# VIT_15s0024g00040 Chlorophyll a-b binding protein, chloroplastic in Vitis vinifera [F6I5I9]

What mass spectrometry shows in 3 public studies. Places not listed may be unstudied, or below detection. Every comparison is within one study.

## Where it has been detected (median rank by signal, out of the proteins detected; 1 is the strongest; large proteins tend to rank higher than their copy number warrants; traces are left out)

• young leaf (Vitis vinifera with Grapevine red blotch virus) | rank 26 of 2400 (1 study)
• young leaf | rank 36 of 2400 (1 study)
• berry mesocarp | rank 52 of 1400 (1 study)
• leaf (Vitis vinifera with Grapevine red blotch virus) | rank 78 of 3000 (1 study)
• leaf | rank 84 of 2900 (1 study)
• leaf petiole | rank 120 of 3900 (1 study)
• leaf petiole (Vitis vinifera with Grapevine red blotch virus) | rank 160 of 4000 (1 study)
• berry skin (Vitis vinifera with Vitis berlandieri with Vitis riparia) | rank 260 of 1000 (1 study)
• berry skin | rank 540 of 1000 (1 study)
• berry skin (Vitis vinifera with Vitis labrusca) | rank 560 of 820 (1 study)